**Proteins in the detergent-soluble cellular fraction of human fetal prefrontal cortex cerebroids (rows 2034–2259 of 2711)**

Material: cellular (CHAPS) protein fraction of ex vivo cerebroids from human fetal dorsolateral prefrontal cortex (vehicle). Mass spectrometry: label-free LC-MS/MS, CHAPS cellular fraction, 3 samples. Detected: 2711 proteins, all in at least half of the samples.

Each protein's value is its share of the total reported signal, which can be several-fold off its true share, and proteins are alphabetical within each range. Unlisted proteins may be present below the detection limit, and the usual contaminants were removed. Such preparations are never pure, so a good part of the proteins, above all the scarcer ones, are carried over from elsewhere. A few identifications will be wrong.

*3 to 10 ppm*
- ABHD12 Lysophosphatidylserine lipase ABHD12  usual location: endoplasmic reticulum
- ACBD3 Golgi resident protein GCP60  usual location: Golgi and mitochondrion
- ACBD6 Acyl-CoA-binding domain-containing protein 6  usual location: cytoplasm and nucleus
- ACP2 Lysosomal acid phosphatase  usual location: lysosome
- ADRM1 Proteasomal ubiquitin receptor ADRM1  usual location: cytoplasm and nucleus
- AGPAT4 1-acyl-sn-glycerol-3-phosphate acyltransferase delta  usual location: endoplasmic reticulum
- AGPS Alkyldihydroxyacetonephosphate synthase, peroxisomal  usual location: peroxisome
- AKAP8L A-kinase anchor protein 8-like  usual location: nucleus and pml body
- AKAP9 A-kinase anchor protein 9  usual location: Golgi and cytoplasm
- AKR1C2 Aldo-keto reductase family 1 member C2  usual location: cytoplasm and cytosol
- AMPH Amphiphysin  usual location: cytoplasmic vesicle and secretory vesicle
- ANKRD44 Serine/threonine-protein phosphatase 6 regulatory ankyrin repeat subunit B
- AQR RNA helicase aquarius  usual location: nucleus and nucleoplasm
- ARFGAP2 ADP-ribosylation factor GTPase-activating protein 2  usual location: cytoplasm and Golgi
- ARVCF Splicing regulator ARVCF  usual location: cell junction and adherens junction
- ATP6AP1 V-type proton ATPase subunit S1  usual location: endoplasmic reticulum and cytoplasmic vesicle
- ATP6V1C1 V-type proton ATPase subunit C 1  usual location: cytoplasmic vesicle and secretory vesicle
- BCAN Brevican core protein  usual location: secreted and extracellular space
- BRD3 Bromodomain-containing protein 3  usual location: nucleus and chromosome
- BUD31 Protein BUD31 homolog  usual location: nucleus
- C11orf68 UPF0696 protein C11orf68
- C12orf57 Protein C10  usual location: cytoplasm
- CALD1 Caldesmon
- CAMKK2 Calcium/calmodulin-dependent protein kinase kinase 2  usual location: nucleus and cytoplasm
- CAMSAP1 Calmodulin-regulated spectrin-associated protein 1  usual location: cytoplasm and cytoskeleton
- CAMSAP3 Calmodulin-regulated spectrin-associated protein 3  usual location: cytoplasm and cytoskeleton
- CBL E3 ubiquitin-protein ligase CBL  usual location: cytoplasm and cell membrane
- CCDC88A Girdin  usual location: cell membrane and cytoplasm
- CDC42BPB Serine/threonine-protein kinase MRCK beta  usual location: cytoplasm and cell membrane
- CDC73 Parafibromin  usual location: nucleus
- CDIPT CDP-diacylglycerol--inositol 3-phosphatidyltransferase
- CDK11B Cyclin-dependent kinase 11B  usual location: cytoplasm and nucleus
- CDV3 Protein CDV3 homolog  usual location: cytoplasm
- CELF3 CUGBP Elav-like family member 3  usual location: nucleus and cytoplasm
- CEP41 Centrosomal protein of 41 kDa  usual location: cytoplasm and cytoskeleton
- CHCHD3 MICOS complex subunit
- CHD2 Chromodomain-helicase-DNA-binding protein 2  usual location: nucleus
- CHID1 Chitinase domain-containing protein 1  usual location: secreted and lysosome
- CIAO2B Cytosolic iron-sulfur assembly component 2B  usual location: nucleus and cytoplasm
- CISD2 CDGSH iron-sulfur domain-containing protein 2  usual location: endoplasmic reticulum and mitochondrion
- CKMT1A Creatine kinase U-type, mitochondrial  usual location: mitochondrion
- CNRIP1 CB1 cannabinoid receptor-interacting protein 1
- CNTNAP2 Contactin-associated protein-like 2  usual location: membrane and cell projection
- COMMD2 COMM domain-containing protein 2  usual location: cytoplasm
- COMMD3 COMM domain-containing protein 3  usual location: cytoplasm and nucleus
- CPSF3 Cleavage and polyadenylation specificity factor subunit 3  usual location: nucleus
- CRAT Carnitine O-acetyltransferase  usual location: endoplasmic reticulum and peroxisome
- CRYAB Alpha-crystallin B chain  usual location: cytoplasm and nucleus
- CSNK2B Casein kinase II subunit beta
- CSTF1 Cleavage stimulation factor subunit 1  usual location: nucleus
- CTTN Src substrate cortactin  usual location: cytoplasm and cytoskeleton
- CUL1 Cullin-1
- DAAM1 Disheveled-associated activator of morphogenesis 1  usual location: cytoplasm and cytoskeleton
- DACH1 Dachshund homolog 1  usual location: nucleus
- DDRGK1 DDRGK domain-containing protein 1  usual location: endoplasmic reticulum
- DHRS7 Dehydrogenase/reductase SDR family member 7  usual location: endoplasmic reticulum
- DHTKD1 2-oxoadipate dehydrogenase complex component E1  usual location: mitochondrion
- DHX57 Putative ATP-dependent RNA helicase DHX57
- DIRAS1 GTP-binding protein Di-Ras1  usual location: cell membrane
- DNAJA3 DnaJ homolog subfamily A member 3, mitochondrial  usual location: mitochondrion and cytoplasm
- DNAJC7 DnaJ homolog subfamily C member 7  usual location: cytoplasm and nucleus
- DNPEP Aspartyl aminopeptidase
- DPM1 Dolichol-phosphate mannosyltransferase subunit 1
- DPY19L1 Probable C-mannosyltransferase DPY19L1
- DRG2 Developmentally-regulated GTP-binding protein 2  usual location: nucleus and cytoplasm
- ECI2 Enoyl-CoA delta isomerase 2  usual location: mitochondrion and peroxisome
- EIF2B4 Translation initiation factor eIF-2B subunit delta
- EIF2B5 Translation initiation factor eIF2B subunit epsilon  usual location: cytoplasm and cytosol
- EML4 Echinoderm microtubule-associated protein-like 4
- EXOC3 Exocyst complex component 3  usual location: cytoplasm and perinuclear region
- FAT3 Protocadherin Fat 3  usual location: membrane
- FAT4 Protocadherin Fat 4  usual location: membrane
- FBLL1 RNA 2'-O-methyltransferase FBLL1  usual location: nucleus and nucleolus
- FBLN1 Fibulin-1  usual location: secreted and extracellular space
- FGFBP3 Fibroblast growth factor-binding protein 3  usual location: secreted
- FNTA Protein farnesyltransferase/geranylgeranyltransferase type-1 subunit alpha
- FOXG1 Forkhead box protein G1  usual location: nucleus
- FUCA1 Tissue alpha-L-fucosidase  usual location: lysosome
- GABRA3 Gamma-aminobutyric acid receptor subunit alpha-3  usual location: postsynaptic cell membrane and cell membrane
- GABRB3 Gamma-aminobutyric acid receptor subunit beta-3
- GAK Cyclin-G-associated kinase  usual location: cytoplasm and perinuclear region
- GAPVD1 GTPase-activating protein and VPS9 domain-containing protein 1  usual location: membrane and endosome
- GAR1 H/ACA ribonucleoprotein complex subunit 1  usual location: nucleus and nucleolus
- GATM Glycine amidinotransferase, mitochondrial  usual location: mitochondrion and cytoplasm
- GHITM Growth hormone-inducible transmembrane protein  usual location: mitochondrion
- GLYR1 Cytokine-like nuclear factor N-PAC  usual location: nucleus and chromosome
- GMIP GEM-interacting protein
- GNG4 Guanine nucleotide-binding protein G(I)/G(S)/G(O) subunit gamma-4  usual location: cell membrane
- GOLGA3 Golgin subfamily A member 3  usual location: cytoplasm and Golgi
- GPC6 Glypican-6  usual location: cell membrane and secreted
- GTF3C5 General transcription factor 3C polypeptide 5  usual location: nucleus
- GUK1 Guanylate kinase
- H3F3B Histone H3.3
- HDHD5 Haloacid dehalogenase-like hydrolase domain-containing 5
- HERC2 E3 ubiquitin-protein ligase HERC2  usual location: cytoplasm and cytoskeleton
- HIKESHI Protein Hikeshi  usual location: cytoplasm and cytosol
- HSP90AB4P Putative heat shock protein HSP 90-beta 4  usual location: cytoplasm
- IGF2R Cation-independent mannose-6-phosphate receptor  usual location: Golgi and endosome membrane
- ILVBL 2-hydroxyacyl-CoA lyase 2  usual location: endoplasmic reticulum
- IQSEC1 IQ motif and SEC7 domain-containing protein 1  usual location: cytoplasm and nucleus
- IWS1 Protein IWS1 homolog  usual location: nucleus
- KDM3B Lysine-specific demethylase 3B  usual location: nucleus
- KIF3B Kinesin-like protein KIF3B  usual location: cytoplasm and cytoskeleton
- KMT2A Histone-lysine N-methyltransferase 2A  usual location: nucleus
- KYAT1 Cysteine conjugate-beta lyase cytoplasmic (Glutamine transaminase K, kyneurenine aminotransferase), isoform CRA_b
- LAS1L Ribosomal biogenesis protein LAS1L  usual location: nucleus and nucleolus
- LIMA1 LIM domain and actin-binding protein 1  usual location: cytoplasm and cell junction
- LSAMP Limbic system-associated membrane protein
- LY6H Lymphocyte antigen 6H  usual location: cell membrane
- MBD1 Methyl-CpG-binding domain protein 1  usual location: nucleus and chromosome
- MFAP1 Microfibrillar-associated protein 1  usual location: nucleus
- MON2 Protein MON2 homolog
- MPRIP Myosin phosphatase Rho-interacting protein  usual location: cytoplasm and cytoskeleton
- MRPL19 Large ribosomal subunit protein bL19m  usual location: mitochondrion
- MT-ND1 NADH-ubiquinone oxidoreductase chain 1  usual location: mitochondrion
- MTREX Exosome RNA helicase MTR4  usual location: nucleus and nucleoplasm
- MYCBP2 E3 ubiquitin-protein ligase MYCBP2  usual location: nucleus and cell projection
- MYL6B Myosin light chain 6B
- MYO1B Unconventional myosin-Ib
- MYO5B Unconventional myosin-Vb  usual location: cytoplasm
- NARS2 Asparaginyl-tRNA synthetase  usual location: mitochondrion
- NCS1 Neuronal calcium sensor 1  usual location: Golgi and postsynaptic density
- NCSTN Nicastrin  usual location: membrane and cytoplasmic vesicle membrane
- NDRG2 Protein NDRG2  usual location: cytoplasm and perinuclear region
- NDUFA12 NADH dehydrogenase [ubiquinone] 1 alpha subcomplex subunit 12  usual location: mitochondrion
- NDUFA6 NADH dehydrogenase [ubiquinone] 1 alpha subcomplex subunit 6  usual location: mitochondrion
- NELFB Negative elongation factor B  usual location: nucleus
- NEUROD2 Neurogenic differentiation factor 2  usual location: nucleus
- NME3 Nucleoside diphosphate kinase 3  usual location: mitochondrion and cytoplasm
- NOP2 28S rRNA (cytosine(4447)-C(5))-methyltransferase  usual location: nucleus and nucleolus
- NOVA1 RNA-binding protein Nova-1  usual location: nucleus
- NSUN2 RNA cytosine C(5)-methyltransferase NSUN2  usual location: nucleus and nucleolus
- NUDCD3 NudC domain-containing protein 3
- NUP133 Nuclear pore complex protein Nup133  usual location: nucleus and nuclear pore complex
- NUP155 Nuclear pore complex protein Nup155  usual location: nucleus and nuclear pore complex
- NUP37 Nucleoporin Nup37  usual location: chromosome and centromere
- NUP58 Nucleoporin p58/p45  usual location: nucleus and nuclear pore complex
- NUP85 Nuclear pore complex protein Nup85  usual location: nucleus and nuclear pore complex
- NXF1 Nuclear RNA export factor 1  usual location: nucleus and nucleoplasm
- OCIAD1 OCIA domain-containing protein 1  usual location: endosome
- OPTN Optineurin  usual location: cytoplasm and perinuclear region
- OSBP Oxysterol-binding protein 1  usual location: cytoplasm and cytosol
- OSBPL6 Oxysterol-binding protein-related protein 6  usual location: cytoplasm and cytosol
- OTUD6B OTU domain containing 6B, isoform CRA_b
- PAK3 Serine/threonine-protein kinase PAK 3  usual location: cytoplasm
- PALLD Palladin  usual location: cytoplasm and cytoskeleton
- PAPSS1 Bifunctional 3'-phosphoadenosine 5'-phosphosulfate synthase 1
- PCYT2 Ethanolamine-phosphate cytidylyltransferase
- PDCL Phosducin-like protein  usual location: cell projection and cilium
- PGAM5 Serine/threonine-protein phosphatase PGAM5, mitochondrial  usual location: mitochondrion
- PGAP1 GPI inositol-deacylase  usual location: endoplasmic reticulum
- PHF14 PHD finger protein 14  usual location: nucleus and chromosome
- PKIA cAMP-dependent protein kinase inhibitor alpha
- PKN1 Serine/threonine-protein kinase N1  usual location: cytoplasm and nucleus
- PKP1 Plakophilin-1  usual location: cell junction and desmosome
- PLAA Phospholipase A-2-activating protein  usual location: nucleus and cytoplasm
- PLEC Plectin  usual location: cytoplasm and cytoskeleton
- PLXNA4 Plexin-A4  usual location: cell membrane
- POGZ Pogo transposable element with ZNF domain  usual location: nucleus and chromosome
- POLR2A DNA-directed RNA polymerase II subunit RPB1  usual location: nucleus and cytoplasm
- PPFIA2 Liprin-alpha-2  usual location: cytoplasm and cell surface
- PPFIA3 Liprin-alpha-3  usual location: cytoplasm and cytoplasmic vesicle
- PPP1R21 Protein phosphatase 1 regulatory subunit 21  usual location: early endosome
- PRKAA1 5'-AMP-activated protein kinase catalytic subunit alpha-1  usual location: cytoplasm and nucleus
- PRKAG1 5'-AMP-activated protein kinase subunit gamma-1
- PSAP Prosaposin
- PTMA Prothymosin alpha
- PTRHD1 Putative peptidyl-tRNA hydrolase PTRHD1
- RAB12 Ras-related protein Rab-12  usual location: recycling endosome membrane and lysosome
- RANBP6 Ran-binding protein 6  usual location: cytoplasm and nucleus
- RCAN1 Calcipressin-1
- REPIN1 DNA-binding protein REPIN1  usual location: nucleus and cytoplasm
- RFC2 Replication factor C subunit 2  usual location: nucleus
- RIOX1 Ribosomal oxygenase 1  usual location: nucleus and nucleolus
- RMDN1 Regulator of microtubule dynamics protein 1  usual location: cytoplasm and cytoskeleton
- RRAS2 Ras-related protein R-Ras2  usual location: cell membrane and Golgi
- RSF1 Remodeling and spacing factor 1  usual location: nucleus
- SACM1L Phosphatidylinositol-3-phosphatase SAC1  usual location: endoplasmic reticulum and Golgi
- SAMM50 Sorting and assembly machinery component 50 homolog  usual location: mitochondrion and cytoplasm
- SCAMP3 Secretory carrier-associated membrane protein 3  usual location: membrane
- SCD5 Stearoyl-CoA desaturase 5  usual location: endoplasmic reticulum
- SEC16A Protein transport protein Sec16A  usual location: endoplasmic reticulum and Golgi
- SEC61B Protein transport protein Sec61 subunit beta  usual location: endoplasmic reticulum
- SHOC2 Leucine-rich repeat protein SHOC-2  usual location: cytoplasm and nucleus
- SLC1A2 Excitatory amino acid transporter 2  usual location: cell membrane
- SLC1A5 Neutral amino acid transporter B(0)  usual location: cell membrane and melanosome
- SLK STE20-like serine/threonine-protein kinase  usual location: cytoplasm
- SNX4 Sorting nexin-4  usual location: early endosome membrane
- SON Protein SON  usual location: nucleus
- SPAG9 C-Jun-amino-terminal kinase-interacting protein 4  usual location: cytoplasm and perinuclear region
- STAG2 Cohesin subunit SA-2  usual location: nucleus and chromosome
- STK4 Serine/threonine-protein kinase 4  usual location: cytoplasm and nucleus
- STOM Stomatin  usual location: cell membrane and cytoplasm
- SUPT5H Transcription elongation factor SPT5  usual location: nucleus
- SURF4 Surfeit locus protein 4  usual location: endoplasmic reticulum and Golgi
- SYMPK Symplekin  usual location: cytoplasm and cytoskeleton
- SYN1 Synapsin-1  usual location: synapse and Golgi
- TAOK1 Serine/threonine-protein kinase TAO1  usual location: cytoplasm
- TBC1D24 TBC1 domain family member 24  usual location: cell membrane and cytoplasm
- TBC1D9B TBC1 domain family member 9B  usual location: membrane
- TENM4 Teneurin-4  usual location: cell membrane and cell projection
- THSD7A Thrombospondin type-1 domain-containing protein 7A
- TIA1 Cytotoxic granule associated RNA binding protein TIA1  usual location: nucleus and cytoplasm
- TIGAR Fructose-2,6-bisphosphatase TIGAR  usual location: cytoplasm and nucleus
- TM9SF3 Transmembrane 9 superfamily member 3  usual location: membrane
- TMED5 Transmembrane emp24 domain-containing protein 5  usual location: endoplasmic reticulum and Golgi
- TMEFF1 Tomoregulin-1  usual location: cell membrane
- TMEM167A Protein kish-A  usual location: Golgi
- TMOD3 Tropomodulin-3  usual location: cytoplasm and cytoskeleton
- TOLLIP Toll-interacting protein  usual location: cytoplasm and endosome
- TOMM22 Mitochondrial import receptor subunit TOM22 homolog  usual location: mitochondrion
- TOMM40 Mitochondrial import receptor subunit TOM40 homolog  usual location: mitochondrion
- TPP1 Tripeptidyl-peptidase 1  usual location: lysosome and melanosome
- TRIM24 Transcription intermediary factor 1-alpha  usual location: nucleus and cytoplasm
- UFC1 Ubiquitin-fold modifier-conjugating enzyme 1
- UFL1 E3 UFM1-protein ligase 1  usual location: endoplasmic reticulum and cytoplasm
- USP24 Ubiquitin carboxyl-terminal hydrolase 24
- VPS37B Vacuolar protein sorting-associated protein 37B  usual location: late endosome membrane
- VPS51 Vacuolar protein sorting-associated protein 51 homolog  usual location: Golgi and recycling endosome
- VPS52 Vacuolar protein sorting-associated protein 52 homolog  usual location: Golgi and endosome membrane
- WBP11 WW domain-binding protein 11  usual location: nucleus and cytoplasm
- XPO5 Exportin-5  usual location: nucleus and cytoplasm
- YTHDF1 YTH domain-containing family protein 1  usual location: cytoplasm and p-body
- YTHDF3 YTH domain-containing family protein 3
- ZC3H15 Zinc finger CCCH domain-containing protein 15  usual location: cytoplasm and nucleus
- ZNF462 Zinc finger protein 462  usual location: nucleus